Title: Amino acids and related metabolites in Plasmodiophora brassicae-inoculated roots of a clubroot-susceptible Brassica napus line, day 1

Seedlings of a clubroot-susceptible doubled-haploid oilseed rape line were inoculated with Plasmodiophora brassicae pathotype 3H. Their roots were collected one day later and profiled by hydrophilic-interaction LC-MS in positive mode, with several seedlings pooled per sample. In susceptible hosts, this obligate biotrophic protist goes on to form the galls typical of clubroot disease, but at this early stage infection is confined to the initial root-hair phase.

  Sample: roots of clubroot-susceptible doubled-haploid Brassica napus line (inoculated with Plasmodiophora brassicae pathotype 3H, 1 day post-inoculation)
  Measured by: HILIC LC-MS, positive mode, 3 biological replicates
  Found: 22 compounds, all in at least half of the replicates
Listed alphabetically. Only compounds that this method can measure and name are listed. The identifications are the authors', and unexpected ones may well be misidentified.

  2-Aminoadipic acid
  Alanine
  Asparagine
  Aspartic acid
  Betaine
  Citrulline
  Glutamine
  Histidine
  Homoserine
  Isoleucine
  Kynurenine
  Leucine
  Methionine
  Phenylalanine
  Proline
  S-Adenosylhomocysteine
  Sarcosine
  Serine
  Threonine
  Tryptophan
  Tyrosine
  Valine

Measured compounds form a targeted panel of amino acids and a few related metabolites, such as betaine, sarcosine, 2-aminoadipic acid and S-adenosylhomocysteine.